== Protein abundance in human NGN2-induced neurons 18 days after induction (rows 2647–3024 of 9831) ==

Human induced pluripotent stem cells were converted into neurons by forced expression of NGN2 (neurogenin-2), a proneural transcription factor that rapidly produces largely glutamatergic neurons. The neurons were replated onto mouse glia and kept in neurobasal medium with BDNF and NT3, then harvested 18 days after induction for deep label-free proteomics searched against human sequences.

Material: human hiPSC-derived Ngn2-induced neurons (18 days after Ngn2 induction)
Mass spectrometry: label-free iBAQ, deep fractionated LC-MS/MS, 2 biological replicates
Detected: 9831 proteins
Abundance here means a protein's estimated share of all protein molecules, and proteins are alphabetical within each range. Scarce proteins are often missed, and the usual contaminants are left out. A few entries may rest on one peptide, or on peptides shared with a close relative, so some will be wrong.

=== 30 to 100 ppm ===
AACS (Acetoacetyl-CoA synthetase)
AARS2 (Alanine--tRNA ligase, mitochondrial)
ABCF2 (ATP-binding cassette sub-family F member 2)
ANAPC1 (Anaphase-promoting complex subunit 1)
ARHGAP12 (Rho GTPase-activating protein 12)
ARHGAP5 (Rho GTPase-activating protein 5)
C1QTNF4 (Complement C1q tumor necrosis factor-related protein 4)
CACNB1 (Voltage-dependent L-type calcium channel subunit beta-1)
CBX3 (Chromobox protein homolog 3)
CD200 (OX-2 membrane glycoprotein)
CELSR2 (Cadherin EGF LAG seven-pass G-type receptor 2)
CHGA (Chromogranin-A)
CSNK1E (Casein kinase I isoform epsilon)
CZIB (CXXC motif containing zinc binding protein)
DCUN1D5 (DCN1-like protein 5)
DNPEP (Aspartyl aminopeptidase)
ECI2 (Enoyl-CoA delta isomerase 2)
ELAC2 (Zinc phosphodiesterase ELAC protein 2)
EMC7 (Endoplasmic reticulum membrane protein complex subunit 7)
ERAP1 (Endoplasmic reticulum aminopeptidase 1)
ERMP1 (Endoplasmic reticulum metallopeptidase 1)
ETHE1 (Persulfide dioxygenase ETHE1, mitochondrial)
FMR1 (Fragile X messenger ribonucleoprotein 1)
FTSJ3 (pre-rRNA 2'-O-ribose RNA methyltransferase FTSJ3)
GLS2 (Glutaminase liver isoform, mitochondrial)
GM2A (Ganglioside GM2 activator)
GPC6 (Glypican-6)
GTF3C3 (General transcription factor 3C polypeptide 3)
HSPA13 (Heat shock 70 kDa protein 13)
IDE (Insulin-degrading enzyme)
INTS1 (Integrator complex subunit 1)
KHDRBS3 (KH domain-containing, RNA-binding, signal transduction-associated protein 3)
KIF4A (Chromosome-associated kinesin KIF4A)
KPNA3 (Importin subunit alpha-4)
MRPS27 (Small ribosomal subunit protein mS27)
MTMR1 (Phosphatidylinositol-3-phosphate phosphatase MTMR1)
NCALD (Neurocalcin-delta)
NDUFAF2 (NADH dehydrogenase [ubiquinone] 1 alpha subcomplex assembly factor 2)
NDUFB9 (NADH dehydrogenase [ubiquinone] 1 beta subcomplex subunit 9)
NELFB (Negative elongation factor B)
PDLIM4 (PDZ and LIM domain protein 4)
PMM2 (Phosphomannomutase 2)
POLDIP2 (Polymerase delta-interacting protein 2)
PPIL3 (Peptidyl-prolyl cis-trans isomerase-like 3)
PPP4R1 (Serine/threonine-protein phosphatase 4 regulatory subunit 1)
PRP4K (Serine/threonine-protein kinase PRP4 homolog)
PRPF38A (Pre-mRNA-splicing factor 38A)
PSMG3 (Proteasome assembly chaperone 3)
RBM12B (RNA-binding protein 12B)
RBM22 (Pre-mRNA-splicing factor RBM22)
RDH13 (Retinol dehydrogenase 13)
REEP1 (Receptor expression-enhancing protein 1)
RER1 (Protein RER1)
RPS6KA2 (Ribosomal protein S6 kinase alpha-2)
RUFY1 (RUN and FYVE domain-containing protein 1)
SLAIN2 (SLAIN motif-containing protein 2)
SORT1 (Sortilin)
STAMBP (STAM-binding protein)
TELO2 (Telomere length regulation protein TEL2 homolog)
TMEM63B (Mechanosensitive cation channel TMEM63B)
TOR1AIP1 (Torsin-1A-interacting protein 1)
TRAPPC4 (Trafficking protein particle complex subunit 4)
TSTD1 (Thiosulfate:glutathione sulfurtransferase)
UBE4A (Ubiquitin conjugation factor E4 A)
ZRANB2 (Zinc finger Ran-binding domain-containing protein 2)
ZW10 (Centromere/kinetochore protein zw10 homolog)

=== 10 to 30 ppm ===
A1BG (Alpha-1B-glycoprotein)
AAAS (Aladin)
ABCB7 (Iron-sulfur clusters transporter ABCB7, mitochondrial)
ACYP2 (Acylphosphatase-2)
ADGRL1 (Adhesion G protein-coupled receptor L1)
AGPAT5 (1-acyl-sn-glycerol-3-phosphate acyltransferase epsilon)
AIDA (Axin interactor, dorsalization-associated protein)
AKR1E2 (1,5-anhydro-D-fructose reductase)
AKT3 (RAC-gamma serine/threonine-protein kinase)
ALDH16A1 (Aldehyde dehydrogenase family 16 member A1)
ANAPC7 (Anaphase-promoting complex subunit 7)
ANXA11 (Annexin A11)
APOO (MICOS complex subunit MIC26)
ARFIP2 (Arfaptin-2)
ARHGAP23 (Rho GTPase-activating protein 23)
ARID2 (AT-rich interactive domain-containing protein 2)
ARMCX1 (Armadillo repeat-containing X-linked protein 1)
ARMCX2 (Armadillo repeat-containing X-linked protein 2)
ARPC1B (Actin-related protein 2/3 complex subunit 1B)
ASH2L (Set1/Ash2 histone methyltransferase complex subunit ASH2)
ASPH (Aspartyl/asparaginyl beta-hydroxylase)
ASRGL1 (Isoaspartyl peptidase/L-asparaginase)
ASS1 (Argininosuccinate synthase)
ATG2B (Autophagy-related protein 2 homolog B)
ATP1B2 (Sodium/potassium-transporting ATPase subunit beta-2)
B4GALNT1 (Beta-1,4 N-acetylgalactosaminyltransferase 1)
BCAS2 (Pre-mRNA-splicing factor SPF27)
BCAT2 (Branched-chain-amino-acid aminotransferase, mitochondrial)
BICD2 (Protein bicaudal D homolog 2)
BNIP1 (Vesicle transport protein SEC20)
BPNT2 (Golgi-resident adenosine 3',5'-bisphosphate 3'-phosphatase)
BPTF (Nucleosome-remodeling factor subunit BPTF)
BRCC3 (Lys-63-specific deubiquitinase BRCC36)
BRD3 (Bromodomain-containing protein 3)
BRK1 (Protein BRICK1)
BRSK2 (Serine/threonine-protein kinase BRSK2)
C11orf68 (UPF0696 protein C11orf68)
C4A (Complement C4-A)
CALB1 (Calbindin)
CAMK1D (Calcium/calmodulin-dependent protein kinase type 1D)
CAMK2A (Calcium/calmodulin-dependent protein kinase type II subunit alpha)
CAMK2G (Calcium/calmodulin-dependent protein kinase type II subunit gamma)
CASKIN1 (Caskin-1)
CBARP (Voltage-dependent calcium channel beta subunit-associated regulatory protein)
CC2D1A (Coiled-coil and C2 domain-containing protein 1A)
CCDC50 (Coiled-coil domain-containing protein 50)
CCDC93 (Coiled-coil domain-containing protein 93)
CD151 (CD151 antigen)
CDC16 (Cell division cycle protein 16 homolog)
CDC34 (Ubiquitin-conjugating enzyme E2 R1)
CDIPT (CDP-diacylglycerol--inositol 3-phosphatidyltransferase)
CGGBP1 (CGG triplet repeat-binding protein 1)
CGN (Cingulin)
CHD8 (Chromodomain-helicase-DNA-binding protein 8)
CHML (Rab proteins geranylgeranyltransferase component A 2)
CHP1 (Calcineurin B homologous protein 1)
CLDN6 (Claudin-6)
CLPP (ATP-dependent Clp protease proteolytic subunit, mitochondrial)
CMBL (Carboxymethylenebutenolidase homolog)
CNOT3 (CCR4-NOT transcription complex subunit 3)
CNOT9 (CCR4-NOT transcription complex subunit 9)
CNPY2 (Protein canopy homolog 2)
COG4 (Conserved oligomeric Golgi complex subunit 4)
COPS7A (COP9 signalosome complex subunit 7a)
COPZ1 (Coatomer subunit zeta-1)
CPSF2 (Cleavage and polyadenylation specificity factor subunit 2)
CRTAC1 (Cartilage acidic protein 1)
CRYZL1 (Quinone oxidoreductase-like protein 1)
CSTF2T (Cleavage stimulation factor subunit 2 tau variant)
CWC22 (Pre-mRNA-splicing factor CWC22 homolog)
DBT (Lipoamide acyltransferase component of branched-chain alpha-keto acid dehydrogenase complex, mitochondrial)
DCUN1D1 (DCN1-like protein 1)
DDX41 (Probable ATP-dependent RNA helicase DDX41)
DFFA (DNA fragmentation factor subunit alpha)
DHTKD1 (2-oxoadipate dehydrogenase complex component E1)
DNAJC10 (DnaJ homolog subfamily C member 10)
DNAJC17 (DnaJ homolog subfamily C member 17)
DPP9 (Dipeptidyl peptidase 9)
DPY30 (Protein dpy-30 homolog)
DR1 (Protein Dr1)
DSP (Desmoplakin)
DYRK1A (Dual specificity tyrosine-phosphorylation-regulated kinase 1A)
EFL1 (Elongation factor-like GTPase 1)
EIF1AX (Eukaryotic translation initiation factor 1A, X-chromosomal)
ELMO2 (Engulfment and cell motility protein 2)
EMC2 (ER membrane protein complex subunit 2)
EP400 (E1A-binding protein p400)
ERI3 (ERI1 exoribonuclease 3)
ERLEC1 (Endoplasmic reticulum lectin 1)
EXOSC4 (Exosome complex component RRP41)
FABP3 (Fatty acid-binding protein, heart)
FADS1 (Acyl-CoA (8-3)-desaturase)
FAHD2A (Oxaloacetate tautomerase FAHD2A, mitochondrial)
FAM50A (Protein FAM50A)
FAR1 (Fatty acyl-CoA reductase 1)
FKBP9 (Peptidyl-prolyl cis-trans isomerase FKBP9)
FMN2 (Formin-2)
FNDC3A (Fibronectin type-III domain-containing protein 3A)
FOXRED1 (FAD-dependent oxidoreductase domain-containing protein 1)
FUNDC2 (FUN14 domain-containing protein 2)
GALNT1 (Polypeptide N-acetylgalactosaminyltransferase 1)
GALNT2 (Polypeptide N-acetylgalactosaminyltransferase 2)
GATAD2B (Transcriptional repressor p66-beta)
GCLC (Glutamate--cysteine ligase catalytic subunit)
GFRA1 (GDNF family receptor alpha-1)
GFUS (GDP-L-fucose synthase)
GGT7 (Glutathione hydrolase 7)
GIT2 (ARF GTPase-activating protein GIT2)
GNE (Bifunctional UDP-N-acetylglucosamine 2-epimerase/N-acetylmannosamine kinase)
GOLM2 (Protein GOLM2)
GPRASP2 (G-protein coupled receptor-associated sorting protein 2)
GRK2 (Beta-adrenergic receptor kinase 1)
GRSF1 (G-rich sequence factor 1)
HDDC2 (5'-deoxynucleotidase HDDC2)
HECW2 (E3 ubiquitin-protein ligase HECW2)
HELLS (Lymphoid-specific helicase)
HERC2 (E3 ubiquitin-protein ligase HERC2)
HIKESHI (Protein Hikeshi)
HLA-A (HLA class I histocompatibility antigen, A alpha chain)
HSBP1 (Heat shock factor-binding protein 1)
HSPA2 (Heat shock-related 70 kDa protein 2)
HTATSF1 (17S U2 SnRNP complex component HTATSF1)
IGF1R (Insulin-like growth factor 1 receptor)
IGLON5 (IgLON family member 5)
ILKAP (Integrin-linked kinase-associated serine/threonine phosphatase 2C)
KATNAL1 (Katanin p60 ATPase-containing subunit A-like 1)
LAMB2 (Laminin subunit beta-2)
LCLAT1 (Lysocardiolipin acyltransferase 1)
LIMCH1 (LIM and calponin homology domains-containing protein 1)
LIMS1 (LIM and senescent cell antigen-like-containing domain protein 1)
LRBA (Lipopolysaccharide-responsive and beige-like anchor protein)
LRPAP1 (Alpha-2-macroglobulin receptor-associated protein)
LSM7 (U6 snRNA-associated Sm-like protein LSm7)
M6PR (Cation-dependent mannose-6-phosphate receptor)
MAD2L1 (Mitotic spindle assembly checkpoint protein MAD2A)
MAGED1 (Melanoma-associated antigen D1)
MAN2A1 (Alpha-mannosidase 2)
MAP4K5 (Mitogen-activated protein kinase kinase kinase kinase 5)
MARCHF5 (E3 ubiquitin-protein ligase MARCHF5)
MDC1 (Mediator of DNA damage checkpoint protein 1)
MECR (Enoyl-[acyl-carrier-protein] reductase, mitochondrial)
METTL3 (N(6)-adenosine-methyltransferase catalytic subunit METTL3)
MEX3A (RNA-binding protein MEX3A)
MGST3 (Glutathione S-transferase 3, mitochondrial)
MIX23 (Protein MIX23)
MOB4 (MOB-like protein phocein)
MORC2 (ATPase MORC2)
MRPL13 (Large ribosomal subunit protein uL13m)
MRPL19 (Large ribosomal subunit protein bL19m)
MRPL39 (Large ribosomal subunit protein mL39)
MRPL43 (Large ribosomal subunit protein mL43)
MRPL48 (Large ribosomal subunit protein mL48)
MRPS30 (Large ribosomal subunit protein mL65)
MRPS35 (Small ribosomal subunit protein mS35)
MYG1 (MYG1 exonuclease)
NAA25 (N-alpha-acetyltransferase 25, NatB auxiliary subunit)
NAP1L5 (Nucleosome assembly protein 1-like 5)
NARS2 (Asparaginyl-tRNA synthetase)
NCAN (Neurocan core protein)
NCBP2 (Nuclear cap-binding protein subunit 2)
NCSTN (Nicastrin)
NDRG1 (Protein NDRG1)
NDUFB4 (NADH dehydrogenase [ubiquinone] 1 beta subcomplex subunit 4)
NDUFB5 (NADH dehydrogenase [ubiquinone] 1 beta subcomplex subunit 5, mitochondrial)
NFS1 (Cysteine desulfurase)
NGLY1 (Peptide-N(4)-(N-acetyl-beta-glucosaminyl)asparagine amidase)
NIBAN2 (Protein Niban 2)
NID1 (Nidogen-1)
NIPBL (Nipped-B-like protein)
NKRF (NF-kappa-B-repressing factor)
NRAS (GTPase NRas)
NRM (Nurim)
NSD2 (Histone-lysine N-methyltransferase NSD2)
NSD3 (Histone-lysine N-methyltransferase NSD3)
NUCB2 (Nucleobindin-2)
NUFIP2 (FMR1-interacting protein NUFIP2)
NUP50 (Nuclear pore complex protein Nup50)
NUP85 (Nuclear pore complex protein Nup85)
OSBPL6 (Oxysterol-binding protein-related protein 6)
PACS2 (Phosphofurin acidic cluster sorting protein 2)
PAM16 (Mitochondrial import inner membrane translocase subunit TIM16)
PCBP3 (Poly(rC)-binding protein 3)
PCID2 (PCI domain-containing protein 2)
PCM1 (Pericentriolar material 1 protein)
PCYT2 (Ethanolamine-phosphate cytidylyltransferase)
PDE2A (cGMP-dependent 3',5'-cyclic phosphodiesterase)
PDE4B (3',5'-cyclic-AMP phosphodiesterase 4B)
PDLIM1 (PDZ and LIM domain protein 1)
PDPR (Pyruvate dehydrogenase phosphatase regulatory subunit, mitochondrial)
PELO (Protein pelota homolog)
PEX19 (Peroxisomal biogenesis factor 19)
PGAP1 (GPI inositol-deacylase)
PIGK (GPI-anchor transamidase)
PIK3R4 (Phosphoinositide 3-kinase regulatory subunit 4)
PIN4 (Peptidyl-prolyl cis-trans isomerase NIMA-interacting 4)
PIP4K2A (Phosphatidylinositol 5-phosphate 4-kinase type-2 alpha)
PIP5K1C (Phosphatidylinositol 4-phosphate 5-kinase type-1 gamma)
PLEKHA6 (Pleckstrin homology domain-containing family A member 6)
PLOD1 (Procollagen-lysine,2-oxoglutarate 5-dioxygenase 1)
PLOD3 (Multifunctional procollagen lysine hydroxylase and glycosyltransferase LH3)
PNP (Purine nucleoside phosphorylase)
PON2 (Serum paraoxonase/arylesterase 2)
PPIG (Peptidyl-prolyl cis-trans isomerase G)
PPP1R2 (Protein phosphatase inhibitor 2)
PPP1R8 (Nuclear inhibitor of protein phosphatase 1)
PPP4R2 (Serine/threonine-protein phosphatase 4 regulatory subunit 2)
PSD3 (PH and SEC7 domain-containing protein 3)
PSME4 (Proteasome activator complex subunit 4)
PSPH (Phosphoserine phosphatase)
PTPRD (Receptor-type tyrosine-protein phosphatase delta)
PUM3 (Pumilio homolog 3)
PUS7 (Pseudouridylate synthase 7 homolog)
PVR (Poliovirus receptor)
PWP1 (Periodic tryptophan protein 1 homolog)
QPRT (Nicotinate-nucleotide pyrophosphorylase [carboxylating])
RAB12 (Ras-related protein Rab-12)
RABL6 (Rab-like protein 6)
RAP1GAP (Rap1 GTPase-activating protein 1)
RAP2A (Ras-related protein Rap-2a)
RAPGEF4 (Rap guanine nucleotide exchange factor 4)
RBM28 (RNA-binding protein 28)
RBM3 (RNA-binding protein 3)
RBSN (Rabenosyn-5)
RCOR2 (REST corepressor 2)
RIPOR1 (Rho family-interacting cell polarization regulator 1)
RMDN3 (Regulator of microtubule dynamics protein 3)
RNF213 (E3 ubiquitin-protein ligase RNF213)
RNPS1 (RNA-binding protein with serine-rich domain 1)
ROCK1 (Rho-associated protein kinase 1)
RRAGC (Ras-related GTP-binding protein C)
RSF1 (Remodeling and spacing factor 1)
RSU1 (Ras suppressor protein 1)
RUNDC3A (RUN domain-containing protein 3A)
SAFB (Scaffold attachment factor B1)
SCN2A (Sodium channel protein type 2 subunit alpha)
SDK1 (Protein sidekick-1)
SEMA4C (Semaphorin-4C)
SERPINB1 (Leukocyte elastase inhibitor)
SERPINE2 (Glia-derived nexin)
SERPINI1 (Neuroserpin)
SEZ6L2 (Seizure 6-like protein 2)
SHROOM2 (Protein Shroom2)
SIPA1L2 (Signal-induced proliferation-associated 1-like protein 2)
SLC25A4 (ADP/ATP translocase 1)
SLC30A9 (Proton-coupled zinc antiporter SLC30A9, mitochondrial)
SMAD1 (Mothers against decapentaplegic homolog 1)
SMAP2 (Stromal membrane-associated protein 2)
SMARCAD1 (SWI/SNF-related matrix-associated actin-dependent regulator of chromatin subfamily A containing DEAD/H box 1)
SMYD5 (Protein-lysine N-trimethyltransferase SMYD5)
SNCB (Beta-synuclein)
SNF8 (Vacuolar-sorting protein SNF8)
SNX5 (Sorting nexin-5)
SPEN (Msx2-interacting protein)
SPOCK1 (Testican-1)
STAG1 (Cohesin subunit SA-1)
STAM2 (Signal transducing adapter molecule 2)
STK32C (Serine/threonine-protein kinase 32C)
STK4 (Serine/threonine-protein kinase 4)
STX5 (Syntaxin-5)
SUN1 (SUN domain-containing protein 1)
SYNJ2BP (Synaptojanin-2-binding protein)
TBC1D10B (TBC1 domain family member 10B)
TBCK (TBC domain-containing protein kinase-like protein)
TBL1XR1 (F-box-like/WD repeat-containing protein TBL1XR1)
TBL3 (Transducin beta-like protein 3)
TBRG4 (FAST kinase domain-containing protein 4)
TCEAL5 (Transcription elongation factor A protein-like 5)
TFCP2 (Alpha-globin transcription factor CP2)
THUMPD1 (THUMP domain-containing protein 1)
TKFC (Triokinase/FMN cyclase)
TMED8 (Protein TMED8)
TMEFF2 (Tomoregulin-2)
TOM1L2 (TOM1-like protein 2)
TRA2A (Transformer-2 protein homolog alpha)
TRAF3 (TNF receptor-associated factor 3)
TRAPPC8 (Trafficking protein particle complex subunit 8)
TRIR (Telomerase RNA component interacting RNase)
TSR1 (Pre-rRNA-processing protein TSR1 homolog)
TST (Thiosulfate sulfurtransferase)
TTC9 (Tetratricopeptide repeat protein 9A)
TTYH3 (Protein tweety homolog 3)
TUBG1 (Tubulin gamma-1 chain)
TUT4 (Terminal uridylyltransferase 4)
TXLNG (Gamma-taxilin)
TYMS (Thymidylate synthase)
UBA5 (Ubiquitin-like modifier-activating enzyme 5)
UBASH3B (Ubiquitin-associated and SH3 domain-containing protein B)
UBE2D1 (Ubiquitin-conjugating enzyme E2 D1)
UBE2E2 (Ubiquitin-conjugating enzyme E2 E2)
UBE2V2 (Ubiquitin-conjugating enzyme E2 variant 2)
UBL4A (Ubiquitin-like protein 4A)
UBL5 (Ubiquitin-like protein 5)
UTRN (Utrophin)
VASP (Vasodilator-stimulated phosphoprotein)
VAV2 (Guanine nucleotide exchange factor VAV2)
VEZT (Vezatin)
VIRMA (Protein virilizer homolog)
VPS25 (Vacuolar protein-sorting-associated protein 25)
VPS28 (Vacuolar protein sorting-associated protein 28 homolog)
VPS35L (VPS35 endosomal protein-sorting factor-like)
VPS50 (Syndetin)
VPS52 (Vacuolar protein sorting-associated protein 52 homolog)
VRK1 (Serine/threonine-protein kinase VRK1)
WASHC2C (WASH complex subunit 2C)
WBP2 (WW domain-binding protein 2)
XAB2 (Pre-mRNA-splicing factor SYF1)
ZC3H18 (Zinc finger CCCH domain-containing protein 18)
ZC3H4 (Zinc finger CCCH domain-containing protein 4)
ZC3H7B (Zinc finger CCCH domain-containing protein 7B)
ZC3HAV1L (Zinc finger CCCH-type antiviral protein 1-like)
ZMYND8 (MYND-type zinc finger-containing chromatin reader ZMYND8)
ZNF532 (Zinc finger protein 532)